== M0YJ76 (Uncharacterized protein) in Hordeum vulgare ==

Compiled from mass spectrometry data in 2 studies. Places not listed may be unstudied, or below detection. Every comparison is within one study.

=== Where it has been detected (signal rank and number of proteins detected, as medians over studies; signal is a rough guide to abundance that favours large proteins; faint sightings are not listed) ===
root  no. 140 of 1900 (1 study)
shoot  no. 390 of 1800 (1 study)
root tip  no. 1000 of 3900 (1 study)

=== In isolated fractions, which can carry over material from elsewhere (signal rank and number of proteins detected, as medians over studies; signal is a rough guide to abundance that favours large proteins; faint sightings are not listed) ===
root tip, chromosome-depleted fraction  no. 760 of 4200 (1 study)

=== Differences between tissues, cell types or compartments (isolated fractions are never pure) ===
Hordeum vulgare; shoot vs root, untreated: 2.8× lower (n=3)